## Peptidase_M28 domain-containing protein (CPQ) in Cavia porcellus

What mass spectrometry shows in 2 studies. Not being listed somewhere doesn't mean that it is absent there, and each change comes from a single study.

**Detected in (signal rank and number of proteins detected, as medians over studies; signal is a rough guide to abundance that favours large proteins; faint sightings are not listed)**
sclera  #1200 of 6100 (1 study)
choroid  #2300 of 6700 (1 study)

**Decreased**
aortic constriction plus isoproterenol heart failure vs sham control, in left ventricle free wall of guinea pig hearts: 1.4x (n=4)